**Mus musculus Mtap, S-methyl-5'-thioadenosine phosphorylase (entries 1 to 214 of 429)**

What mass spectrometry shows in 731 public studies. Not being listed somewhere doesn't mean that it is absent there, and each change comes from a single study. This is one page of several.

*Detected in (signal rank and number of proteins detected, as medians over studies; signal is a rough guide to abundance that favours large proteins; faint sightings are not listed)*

* NIH-3T3 cells	no. 140 of 4100 (10 studies, middle half 110 to 200)
* C2C12 myoblasts	no. 100 of 1700 (1 study)
* pancreatic cancer organoids	no. 180 of 5100 (1 study)
* Pfa1 cells	no. 180 of 4100 (1 study)
* nucleus pulposus	no. 200 of 4300 (1 study)
* MPC3 cells	no. 190 of 2500 (1 study)
* bEnd.3 cells	no. 280 of 5300 (2 studies, 190 to 380)
* cancer-associated fibroblasts	no. 300 of 5500 (1 study)
* C2C12 cells	no. 310 of 6100 (2 studies, 280 to 340)
* kidney glomerulus	no. 430 of 8800 (1 study)
* NCU10K cells	no. 280 of 3600 (1 study)
* lens fiber cells	no. 220 of 2300 (1 study)
* Hepa 1-6 cells	no. 370 of 6100 (2 studies, 240 to 510)
* spleen T cells	no. 280 of 3300 (1 study)
* tenocytes	no. 390 of 6200 (1 study)
* B16-F10 cells	no. 430 of 7400 (1 study)
* iKras PDAC cells	no. 380 of 5100 (1 study)
* immortalized bone marrow-derived macrophages	no. 350 of 4400 (5 studies, 230 to 470)
* MEF cells	no. 380 of 5100 (1 study)
* E0771 cells	no. 420 of 6000 (1 study)
* TtT/GF cells	no. 240 of 2000 (1 study)
* calvarial osteoblasts	no. 380 of 4800 (1 study)
* lung adenocarcinoma cells	no. 430 of 5500 (1 study)
* pericytes	no. 420 of 5000 (1 study)
* mesangial cells	no. 350 of 3500 (1 study)
* thoracic aorta	no. 550 of 7900 (1 study)
* Renca cells	no. 190 of 920 (1 study)
* reprogrammed hepatocytes	no. 390 of 3800 (1 study)
* neocortex	no. 460 of 5100 (1 study)
* glomeruli	no. 630 of 9700 (1 study)
* blood progenitor cells	no. 580 of 8300 (1 study)
* muscle satellite cells	no. 340 of 2700 (1 study)
* LM3 cells	no. 510 of 5800 (1 study)
* BV-2 cells	no. 520 of 6000 (5 studies, 300 to 740)
* thymus	no. 600 of 7800 (3 studies, 560 to 2100)
* immortalized macrophages	no. 400 of 3400 (2 studies, 300 to 500)
* head	no. 530 of 5800 (1 study)
* BMA3.1A7 cells	no. 530 of 5500 (1 study)
* CT26 cells	no. 330 of 2100 (1 study)
* 3T3-L1 adipocytes	no. 390 of 3000 (1 study)
* embryonic fibroblasts	no. 500 of 4800 (26 studies, middle half 380 to 780)
* small cell lung cancer cells	no. 550 of 5700 (1 study)
* CLU177 cells	no. 470 of 4100 (1 study)
* fetal liver HSPCs	no. 460 of 3800 (1 study)
* lens	no. 420 of 3100 (2 studies, 300 to 530)
* pluripotent stem cells	no. 630 of 7000 (1 study)
* aortic root	no. 380 of 2400 (1 study)
* hepatocellular carcinoma tumor	no. 250 of 1100 (1 study)
* pancreatic cancer cells	no. 660 of 7100 (1 study)
* IMG microglial cells	no. 690 of 7700 (2 studies, 640 to 740)
* somites	no. 690 of 7500 (1 study)
* visceral adipose tissue	no. 650 of 6300 (2 studies, 480 to 820)
* cytotoxic T cells	no. 670 of 6600 (5 studies, 600 to 780)
* liver sinusoidal endothelial cells	no. 670 of 6500 (1 study)
* γδT17 cells	no. 650 of 6100 (1 study)
* CD8+ T cells	no. 680 of 6500 (15 studies, middle half 420 to 830)
* anterior presomitic mesoderm	no. 730 of 7500 (1 study)
* posterior presomitic mesoderm	no. 740 of 7400 (1 study)
* Ba/F3 cells	no. 600 of 4900 (3 studies, 500 to 780)
* muscle stem cells	no. 670 of 5900 (2 studies, 470 to 870)
* spinal cord neural stem cells	no. 640 of 5400 (1 study)
* B16 cells	no. 660 of 5600 (1 study)
* LLC cells	no. 660 of 5500 (1 study)
* lung tumor-derived cells	no. 380 of 1800 (1 study)
* fibroblasts	no. 720 of 6400 (2 studies, 290 to 1200)
* primary myoblasts	no. 640 of 5000 (2 studies, 620 to 670)
* neuroblastoma tumor	no. 850 of 8200 (2 studies, 560 to 1100)
* activated B cells	no. 840 of 7800 (2 studies, 750 to 920)
* neural stem cells	no. 570 of 3600 (4 studies, 510 to 790)
* cortical projection neurons	no. 360 of 1400 (1 study)
* glomerulus	no. 620 of 4200 (5 studies, 460 to 1300)
* mini-oocytes	no. 750 of 6000 (1 study)
* CD4+ T cells	no. 750 of 6100 (9 studies, middle half 680 to 1200)
* AML12 cells	no. 620 of 4100 (3 studies, 570 to 670)
* spleen B cells	no. 750 of 5900 (2 studies, 700 to 800)
* subcutaneous adipose tissue	no. 780 of 6200 (2 studies, 620 to 940)
* peritoneal macrophages	no. 810 of 6800 (1 study)
* mammary tumor cells	no. 520 of 2800 (2 studies, 110 to 940)
* midbrain	no. 720 of 5100 (1 study)
* T cells	no. 720 of 5100 (4 studies, 590 to 1100)
* preMegE bone marrow progenitors	no. 660 of 4200 (1 study)
* cardiac endothelial cells	no. 470 of 2100 (1 study)
* retinal progenitor cells	no. 700 of 4700 (1 study)
* mast cells	no. 830 of 6600 (1 study)
* embryo	no. 770 of 5400 (2 studies, 660 to 870)
* C2C12 myotubes	no. 640 of 3700 (4 studies, 350 to 3300)
* activated T cells	no. 500 of 2300 (1 study)
* N9 microglia	no. 860 of 6300 (1 study)
* ovary	no. 900 of 6900 (2 studies, 860 to 940)
* EpH4 cells	no. 460 of 1800 (1 study)
* spinal cord stem cell cultures	no. 760 of 4900 (1 study)
* KPK cells	no. 660 of 3700 (1 study)
* gastruloids	no. 780 of 5000 (1 study)
* peripheral nerve	no. 600 of 2900 (1 study)
* T-cell blasts	no. 710 of 4100 (1 study)
* large intestine	no. 940 of 7300 (1 study)
* cultured microglia	no. 930 of 7000 (1 study)
* activated CD4+ T cells	no. 760 of 4600 (2 studies, 690 to 820)
* pancreatic epithelial cells	no. 820 of 5400 (1 study)
* right atrium	no. 830 of 5500 (2 studies, 810 to 860)
* preCFU-E bone marrow progenitors	no. 760 of 4400 (1 study)
* renal proximal tubule cells	no. 520 of 2000 (1 study)
* naive CD4+ T cells	no. 680 of 3500 (4 studies, 630 to 930)
* sciatic nerve	no. 870 of 5500 (6 studies, 560 to 1000)
* skin fibroblasts	no. 870 of 5400 (1 study)
* MH22a cells	no. 940 of 6300 (1 study)
* natural killer cells	no. 810 of 4600 (2 studies, 730 to 880)
* RAW264.7 cells	no. 850 of 5100 (4 studies, 660 to 1700)
* Hoxb8 progenitor cells	no. 830 of 4800 (1 study)
* Paneth cells (Mus musculus with Salmonella enterica)	no. 820 of 4600 (1 study)
* Paneth cells	no. 820 of 4600 (1 study)
* embryonic stem cells	no. 860 of 4900 (26 studies, middle half 720 to 1100)
* 2-cell embryo	no. 530 of 1800 (2 studies, 450 to 600)
* microglia	no. 920 of 5600 (10 studies, middle half 660 to 1200)
* naive CD8+ T cells	no. 840 of 4700 (2 studies, 660 to 1000)
* RIL-175 cells	no. 540 of 1900 (1 study)
* cortical astrocytes	no. 770 of 3900 (2 studies, 440 to 1100)
* B cells	no. 960 of 6000 (3 studies, 700 to 2900)
* Th2 cells	no. 1000 of 7200 (2 studies, 390 to 1700)
* left atrium	no. 900 of 5300 (2 studies, 890 to 920)
* splenic CD4+ T cells	no. 510 of 1700 (1 study)
* spleen	no. 1000 of 6300 (12 studies, middle half 960 to 1400)
* small mesenteric artery	no. 420 of 1100 (1 study)
* embryo head	no. 1100 of 7400 (1 study)
* pre-B cells	no. 700 of 3000 (2 studies, 690 to 710)
* middle cerebral artery	no. 420 of 1100 (1 study)
* hepatoma cells	no. 1200 of 8600 (1 study)
* CGR8 cells	no. 1000 of 6000 (1 study)
* subcutaneous white adipose tissue	no. 1000 of 6100 (3 studies, 1000 to 1200)
* colon (Mus musculus with Citrobacter rodentium)	no. 900 of 4700 (1 study)
* gonadal adipose tissue	no. 1100 of 6400 (1 study)
* forepaw	no. 770 of 3500 (1 study)
* cardiac outflow tract	no. 1000 of 6200 (1 study)
* peritoneal mast cells	no. 910 of 4700 (1 study)
* 1-cell embryo	no. 600 of 2000 (2 studies, 540 to 650)
* mIMCD-3 cells	no. 950 of 5100 (2 studies, 850 to 1000)
* Pfa1 embryonic fibroblasts	no. 700 of 2800 (1 study)
* reticulocytes	no. 600 of 2000 (1 study)
* stomach	no. 1200 of 7700 (3 studies, 750 to 1300)
* MII oocytes	no. 990 of 5200 (3 studies, 650 to 1300)
* spinal cord	no. 780 of 3300 (5 studies, 430 to 1000)
* lymph node T cells	no. 1100 of 7000 (1 study)
* spermatogonia	no. 1200 of 7300 (1 study)
* podocytes	no. 1000 of 5500 (2 studies, 660 to 1400)
* granulosa cells	no. 780 of 3200 (1 study)
* cortical cultures	no. 910 of 4200 (1 study)
* epididymal white adipose tissue	no. 970 of 4800 (5 studies, 610 to 1200)
* J774A.1 cells	no. 1100 of 5900 (1 study)
* 8-cell embryo	no. 620 of 1900 (4 studies, 530 to 940)
* late 2-cell embryo	no. 1000 of 5200 (2 studies, 880 to 1200)
* full-grown oocytes	no. 820 of 3200 (2 studies, 780 to 850)
* activated splenocytes	no. 1000 of 5000 (1 study)
* neural progenitor cells	no. 710 of 2400 (3 studies, 480 to 750)
* cortical cultures (Mus musculus with Human alphaherpesvirus 1)	no. 940 of 4100 (1 study)
* late 1-cell embryo	no. 1100 of 5200 (2 studies, 990 to 1200)
* left ventricle	no. 1000 of 4700 (6 studies, 730 to 1300)
* lung	no. 1100 of 5700 (19 studies, middle half 980 to 1400)
* embryonic cerebral cortex	no. 1200 of 6200 (2 studies, 1000 to 1400)
* marginal zone B cells	no. 1100 of 4900 (1 study)
* splenic marginal zone B cells	no. 1100 of 4900 (1 study)
* right ventricle	no. 1100 of 4800 (4 studies, 750 to 1300)
* oocytes	no. 930 of 3600 (5 studies, 340 to 1700)
* Hoxb8-derived macrophages	no. 1100 of 5100 (2 studies, 750 to 1500)
* aorta	no. 820 of 2800 (6 studies, 450 to 1200)
* ML-1 cells	no. 1300 of 7000 (1 study)
* 4-cell embryo	no. 650 of 1700 (4 studies, 560 to 840)
* hematopoietic stem cells	no. 620 of 1500 (3 studies, 610 to 1100)
* gonadal white adipocytes	no. 1400 of 7600 (1 study)
* RAW264.7 cells (Mus musculus with Streptococcus suis)	no. 870 of 2800 (1 study)
* seminal vesicle	no. 390 of 560 (1 study)
* osteoclasts	no. 960 of 3400 (1 study)
* pancreas	no. 1400 of 7000 (3 studies, 990 to 1600)
* tail tendon	no. 800 of 2300 (1 study)
* bone marrow-derived macrophages	no. 1100 of 4300 (12 studies, middle half 930 to 1300)
* splenic red pulp macrophages	no. 1300 of 6400 (1 study)
* preosteoclasts	no. 1200 of 5600 (1 study)
* metaphase II oocytes	no. 680 of 1600 (1 study)
* peritoneal exudate cells	no. 1200 of 4700 (1 study)
* gastrocnemius muscle	no. 990 of 3400 (4 studies, 670 to 1300)
* bone marrow pro/pre-B cells	no. 1100 of 4200 (1 study)
* induced regulatory T cells	no. 1000 of 3800 (1 study)
* liver endothelial cells	no. 1100 of 4100 (1 study)
* hematopoietic progenitor cells	no. 1400 of 6600 (1 study)
* lineage-negative bone marrow cells	no. 1100 of 4000 (1 study)
* cochlea	no. 620 of 1300 (1 study)
* morula	no. 850 of 2400 (4 studies, 480 to 1000)
* germinal vesicle oocytes	no. 1100 of 3800 (2 studies, 570 to 1600)
* adipose tissue	no. 1400 of 6500 (1 study)
* rectus femoris muscle	no. 900 of 2700 (1 study)
* lymph node fibroblastic reticular cells	no. 920 of 2800 (1 study)
* kidney	no. 1300 of 5100 (27 studies, middle half 1000 to 1400)
* intestinal organoids	no. 1200 of 4600 (3 studies, 990 to 1600)
* leukemia stem cells	no. 1400 of 6100 (2 studies, 640 to 2100)
* gonadal white adipose tissue	no. 570 of 1000 (1 study)
* muscle	no. 1100 of 3500 (2 studies, 1000 to 1100)
* lung tumor	no. 1300 of 5000 (2 studies, 720 to 1800)
* cardiomyocytes	no. 1100 of 3900 (2 studies, 1100 to 1200)
* brain endothelial cells	no. 1100 of 3700 (6 studies, 410 to 2100)
* superior mesenteric artery	no. 920 of 2400 (1 study)
* heart left ventricle	no. 1200 of 4200 (5 studies, 380 to 1800)
* back skin	no. 1100 of 3600 (1 study)
* skeletal muscle	no. 1100 of 3300 (13 studies, middle half 960 to 1600)
* sublingual gland	no. 1200 of 3900 (1 study)
* kidney medullary cells	no. 1200 of 4200 (1 study)
* bone marrow-derived macrophages (Mus musculus with Mycobacterium avium)	no. 900 of 2100 (1 study)
* Neuro-2a cells	no. 1400 of 5200 (4 studies, 800 to 2200)
* MutuDC cells	no. 1600 of 6400 (1 study)
* brainstem	no. 1400 of 5000 (2 studies, 1200 to 1600)
* paw skin	no. 1700 of 6900 (2 studies, 1500 to 1800)
* nucleus accumbens	no. 1500 of 5400 (1 study)
* triceps brachii muscle	no. 890 of 2000 (1 study)
* forebrain	no. 1700 of 7600 (1 study)
* KP-1 cells	no. 1200 of 3600 (1 study)
* aortic arch	no. 900 of 1900 (2 studies, 750 to 1000)